## Mus musculus Pyridoxal kinase (Pdxk) (entries 1 to 221 of 442)

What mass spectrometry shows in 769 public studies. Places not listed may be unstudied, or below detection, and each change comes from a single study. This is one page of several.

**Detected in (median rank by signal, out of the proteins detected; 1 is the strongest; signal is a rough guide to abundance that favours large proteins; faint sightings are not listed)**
- peritoneal mast cells	#140 of 4700 (1 study)
- preosteoclasts	#200 of 5600 (1 study)
- corpus callosum	#280 of 5100 (2 studies, 270 to 290)
- Hoxb8-derived macrophages	#280 of 5100 (2 studies, 280 to 290)
- brain endothelial cells	#230 of 3100 (7 studies, 91 to 260)
- olfactory bulb	#250 of 3600 (3 studies, 98 to 980)
- cultured hippocampal neurons	#280 of 4400 (1 study)
- striatum	#310 of 4700 (11 studies, middle half 250 to 570)
- visceral adipose tissue	#380 of 6300 (2 studies, 250 to 500)
- hypothalamus	#320 of 3900 (9 studies, middle half 240 to 380)
- morula	#260 of 2400 (4 studies, 210 to 730)
- nucleus accumbens	#220 of 1700 (4 studies, 120 to 240)
- brainstem	#400 of 5000 (2 studies, 340 to 470)
- medial forebrain bundle	#230 of 1500 (1 study)
- cancer-associated fibroblasts	#440 of 5500 (1 study)
- immortalized bone marrow-derived macrophages	#390 of 4400 (5 studies, 350 to 1600)
- IMG microglial cells	#520 of 7700 (2 studies, 320 to 730)
- midbrain	#430 of 5100 (1 study)
- bone marrow-derived macrophages	#360 of 3600 (13 studies, middle half 300 to 560)
- ventral mesencephalon	#240 of 1500 (1 study)
- T-cell blasts	#400 of 4100 (1 study)
- motor cortex	#290 of 2100 (1 study)
- ventral tegmental area	#360 of 3200 (1 study)
- spinal cord	#370 of 3300 (6 studies, 270 to 500)
- cerebral cortex	#440 of 4500 (15 studies, middle half 340 to 610)
- tear fluid	#240 of 1300 (2 studies, 210 to 280)
- subcutaneous adipose tissue	#540 of 6200 (2 studies, 450 to 630)
- frontal cortex	#440 of 4200 (3 studies, 230 to 1100)
- brain	#460 of 4400 (47 studies, middle half 310 to 820)
- cortical thymic epithelial cells	#380 of 2900 (1 study)
- gonadal white adipocytes	#620 of 7600 (1 study)
- bone marrow-derived macrophages (Mus musculus with Mycobacterium avium)	#330 of 2100 (1 study)
- dentate gyrus	#440 of 3800 (2 studies, 190 to 690)
- osteoclasts	#420 of 3400 (1 study)
- cortex	#360 of 2500 (5 studies, 290 to 680)
- neural retina	#570 of 6200 (2 studies, 500 to 640)
- hippocampus	#460 of 4100 (48 studies, middle half 340 to 620)
- caudate putamen	#280 of 1500 (1 study)
- mixed forebrain culture	#430 of 3300 (1 study)
- medial prefrontal cortex	#370 of 2400 (1 study)
- cerebellum	#450 of 3500 (12 studies, middle half 400 to 760)
- gonadal adipose tissue	#610 of 6400 (1 study)
- suprachiasmatic nucleus	#300 of 1500 (1 study)
- brain interstitial fluid	#180 of 510 (1 study)
- N9 microglia	#620 of 6300 (1 study)
- splenic red pulp macrophages	#630 of 6400 (1 study)
- macrophages	#590 of 5500 (2 studies, 300 to 880)
- cochlea	#290 of 1300 (1 study)
- retina	#450 of 3100 (15 studies, middle half 360 to 570)
- circle of Willis	#520 of 4000 (1 study)
- thalamus	#600 of 5200 (2 studies, 320 to 870)
- peripheral nerve	#450 of 2900 (1 study)
- submandibular gland	#530 of 3900 (1 study)
- cortical cultures (Mus musculus with Human alphaherpesvirus 1)	#570 of 4100 (1 study)
- epididymal white adipose tissue	#620 of 4800 (5 studies, 390 to 1100)
- kidney	#630 of 4800 (28 studies, middle half 560 to 730)
- Purkinje cells	#470 of 2600 (1 study)
- thoracic aorta	#610 of 4400 (2 studies, 400 to 830)
- prefrontal cortex	#700 of 5600 (4 studies, 570 to 1500)
- cortical cultures	#610 of 4200 (1 study)
- 8-cell embryo	#420 of 1900 (4 studies, 190 to 1100)
- middle cerebral artery	#320 of 1100 (1 study)
- forebrain	#670 of 4700 (2 studies, 220 to 1100)
- blastocyst	#630 of 4200 (5 studies, 400 to 1300)
- sublingual gland	#610 of 3900 (1 study)
- dorsal root ganglion macrophages	#420 of 1900 (1 study)
- primary neurons	#960 of 9200 (1 study)
- J774A.1 cells	#790 of 5900 (1 study)
- cultured microglia	#870 of 7000 (1 study)
- forebrain excitatory neurons	#720 of 4700 (1 study)
- mast cells	#890 of 6600 (1 study)
- BV-2 cells	#850 of 6000 (5 studies, 300 to 960)
- pancreatic islets	#840 of 5900 (5 studies, 530 to 1400)
- adipose tissue	#880 of 6500 (1 study)
- colon (Mus musculus with Citrobacter rodentium)	#780 of 4700 (1 study)
- microglia	#850 of 5600 (10 studies, middle half 640 to 1200)
- immortalized macrophages	#670 of 3400 (2 studies, 410 to 930)
- subcutaneous white adipose tissue	#900 of 6100 (3 studies, 600 to 1100)
- cerebrospinal fluid	#450 of 1500 (6 studies, 130 to 1100)
- cornea	#370 of 1000 (2 studies, 210 to 540)
- marginal zone B cells	#840 of 4900 (1 study)
- splenic marginal zone B cells	#840 of 4900 (1 study)
- kidney (Mus musculus with Mouse kidney parvovirus)	#550 of 2100 (1 study)
- kidney tubules	#950 of 6100 (2 studies, 760 to 1100)
- dentate gyrus granule cell layer	#750 of 3700 (1 study)
- glomeruli	#1200 of 9700 (1 study)
- liver	#850 of 4500 (95 studies, middle half 700 to 1100)
- muscle	#770 of 3500 (1 study)
- peritoneal macrophages	#1100 of 6800 (1 study)
- Paneth cells (Mus musculus with Salmonella enterica)	#890 of 4600 (1 study)
- hippocampal slice culture	#560 of 1800 (1 study)
- blood progenitor cells	#1200 of 8300 (1 study)
- blood myeloid cells	#1100 of 6000 (1 study)
- abscess interface (Mus musculus with Staphylococcus aureus)	#640 of 2200 (1 study)
- BMA3.1A7 cells	#1000 of 5500 (1 study)
- sciatic nerve	#1000 of 5500 (6 studies, 650 to 1200)
- RAW264.7 cells	#990 of 4900 (5 studies, 660 to 1700)
- Paneth cells	#960 of 4600 (1 study)
- bone marrow inflammatory monocytes	#1200 of 6700 (1 study)
- aorta	#860 of 3600 (5 studies, 810 to 1000)
- brown adipose tissue	#970 of 4300 (11 studies, middle half 700 to 1000)
- pancreas	#1300 of 7000 (3 studies, 1200 to 1400)
- cortical GFP-negative cells	#960 of 3900 (2 studies, 890 to 1000)
- Neuro-2a cells	#1300 of 6900 (3 studies, 980 to 3900)
- alveolar macrophages	#970 of 4000 (1 study)
- cone photoreceptors	#520 of 1100 (1 study)
- cortical astrocytes	#1300 of 6500 (1 study)
- small mesenteric artery	#510 of 1100 (1 study)
- gonadal white adipose tissue	#520 of 1000 (1 study)
- kidney cortex	#660 of 1700 (2 studies, 520 to 800)
- cecum	#1000 of 4200 (1 study)
- hippocampal graft (Homo sapiens with Mus musculus)	#1400 of 7600 (1 study)
- prostate	#900 of 3100 (2 studies, 720 to 1100)
- LSK hematopoietic stem and progenitor cells	#640 of 1500 (1 study)
- hippocampal CA pyramidal cell layer	#1000 of 3800 (1 study)
- soleus muscle	#1100 of 4500 (6 studies, 880 to 2500)
- glomerulus	#1100 of 4200 (5 studies, 860 to 1400)
- spleen T cells	#960 of 3300 (1 study)
- Pfa1 cells	#1100 of 4100 (1 study)
- pancreatic cancer organoids	#1200 of 5100 (1 study)
- RAW264.7 cells (Mus musculus with Streptococcus suis)	#900 of 2800 (1 study)
- preMegE bone marrow progenitors	#1100 of 4200 (1 study)
- tendon	#1000 of 3600 (1 study)
- ileum	#1100 of 3800 (2 studies, 790 to 1400)
- mesangial cells	#1000 of 3500 (1 study)
- 4-cell embryo	#730 of 1700 (4 studies, 430 to 2100)
- distal colon	#1400 of 6000 (1 study)
- bone marrow monocytes	#1200 of 4100 (1 study)
- B16 cells	#1400 of 5600 (1 study)
- cortico-hippocampal neurons	#1100 of 3800 (1 study)
- large intestine	#1600 of 7300 (1 study)
- peritoneal exudate cells	#1300 of 4700 (1 study)
- jejunum	#1400 of 5400 (3 studies, 240 to 1500)
- stomach	#1600 of 7700 (3 studies, 1500 to 3000)
- bone marrow-derived dendritic cells	#1000 of 2900 (2 studies, 930 to 1100)
- preCFU-E bone marrow progenitors	#1300 of 4400 (1 study)
- trachea	#680 of 1300 (1 study)
- saliva	#990 of 2700 (1 study)
- hippocampal neurons	#1600 of 7300 (2 studies, 1300 to 2000)
- kidney abscess (Mus musculus with Staphylococcus aureus)	#870 of 2100 (1 study)
- AML cells	#1400 of 5600 (1 study)
- dorsal root ganglion	#1700 of 7900 (3 studies, 1400 to 2100)
- proximal colon	#1500 of 5900 (1 study)
- cerebral microvessels	#930 of 2300 (1 study)
- rod photoreceptors	#630 of 1100 (1 study)
- colon	#1100 of 3300 (12 studies, middle half 840 to 1400)
- thymus	#1700 of 7800 (3 studies, 1000 to 1800)
- lung	#1400 of 5000 (21 studies, middle half 980 to 1700)
- hepatocytes	#1200 of 3900 (5 studies, 560 to 1900)
- rectus femoris muscle	#1000 of 2700 (1 study)
- sperm	#1300 of 4200 (3 studies, 1200 to 1800)
- EpH4 cells	#840 of 1800 (1 study)
- cornea (Mus musculus with Homo sapiens)	#570 of 830 (1 study)
- Hoxb8 progenitor cells	#1400 of 4800 (1 study)
- bEnd.3 cells	#1500 of 5300 (2 studies, 1100 to 1800)
- intestinal organoids	#1400 of 4600 (3 studies, 1100 to 1800)
- NIH-3T3 cells	#1300 of 4300 (9 studies, middle half 780 to 1700)
- bone marrow-derived dendritic cells (Mus musculus with Murine coronavirus)	#1000 of 2600 (1 study)
- intestine	#1600 of 6000 (4 studies, 750 to 2200)
- inhibitory forebrain neurons	#1200 of 3800 (1 study)
- LM3 cells	#1600 of 5800 (1 study)
- MIN6 cells	#1900 of 8300 (1 study)
- Hepa 1-6 cells	#1600 of 6100 (2 studies, 1200 to 2100)
- GT1-7 cells	#1300 of 3700 (1 study)
- NCU10K cells	#1300 of 3600 (1 study)
- spinal cord macrophages	#1900 of 8400 (1 study)
- right ventricle	#1500 of 4800 (4 studies, 1100 to 1700)
- skin	#1100 of 2700 (3 studies, 1000 to 3400)
- spleen	#1700 of 6300 (12 studies, middle half 1500 to 2100)
- neuroblastoma tumor	#2000 of 8200 (2 studies, 1900 to 2100)
- right atrium	#1600 of 5500 (2 studies, 1100 to 2100)
- small intestine	#1700 of 6000 (2 studies, 1200 to 2200)
- blood plasma	#960 of 1900 (2 studies, 790 to 1100)
- left atrium	#1600 of 5300 (2 studies, 1200 to 2000)
- heart infarct border zone	#1200 of 2900 (1 study)
- paw skin	#1800 of 6900 (2 studies, 1500 to 2200)
- CD4+ T cells	#1900 of 7100 (7 studies, 1300 to 3600)
- hematopoietic progenitor cells	#1800 of 6600 (1 study)
- activated B cells	#2000 of 7800 (2 studies, 1800 to 2100)
- monocytic MDSCs	#990 of 1900 (1 study)
- skin fibroblasts	#1700 of 5400 (1 study)
- cardiomyocytes	#1500 of 3900 (2 studies, 1200 to 1700)
- LLC cells	#1700 of 5500 (1 study)
- colonic mucus	#910 of 1500 (1 study)
- spinal cord stem cell cultures	#1600 of 4900 (1 study)
- reprogrammed hepatocytes	#1500 of 3800 (1 study)
- lacrimal gland	#910 of 1500 (1 study)
- left ventricle	#1700 of 4800 (5 studies, 1100 to 2400)
- leukemia stem cells	#1900 of 6100 (2 studies, 1800 to 2000)
- C2C12 myoblasts	#1000 of 1700 (1 study)
- lung neutrophils	#1500 of 4000 (2 studies, 1200 to 1900)
- blood basophils	#1500 of 3700 (1 study)
- aortic root	#1200 of 2400 (1 study)
- nucleus pulposus	#1600 of 4300 (1 study)
- heart left ventricle	#1700 of 4600 (4 studies, 1400 to 2800)
- kidney glomerulus	#2300 of 8800 (1 study)
- NSC-34 cells	#2000 of 6300 (1 study)
- ovary	#2100 of 6900 (2 studies, 1700 to 2400)
- type II pneumocytes	#1000 of 1600 (1 study)
- alveolar type 2 cells	#1500 of 3700 (1 study)
- back skin	#1500 of 3600 (1 study)
- lung tumor	#1800 of 5000 (2 studies, 1100 to 2500)
- CD8+ T cells	#2100 of 6600 (13 studies, middle half 1700 to 2300)
- CLU177 cells	#1600 of 4100 (1 study)
- 3T3-L1 adipocytes	#1400 of 3000 (1 study)
- cortical neurons	#1900 of 5200 (8 studies, middle half 1500 to 2100)
- astrocytes	#2100 of 6800 (2 studies, 860 to 3400)
- aortic arch	#1100 of 1900 (2 studies, 890 to 1400)
- back skin dermis	#1100 of 1900 (1 study)
- podocytes	#1900 of 5500 (2 studies, 1200 to 2600)
- tibialis anterior muscle	#1100 of 1900 (1 study)
- tenocytes	#2000 of 6200 (1 study)
- pancreatic cancer cells	#2200 of 7100 (1 study)
- Hoxb8-FL cells	#1300 of 2600 (1 study)
- γδT17 cells	#2000 of 6100 (1 study)
- heart	#1700 of 4100 (27 studies, middle half 1200 to 1900)
- bone marrow	#1800 of 4400 (4 studies, 1200 to 2300)
- urine	#1200 of 2000 (1 study)
- lung adenocarcinoma cells	#2000 of 5500 (1 study)
- C2C12 cells	#2100 of 6100 (2 studies, 1800 to 2500)
- ear dermis	#1200 of 2000 (1 study)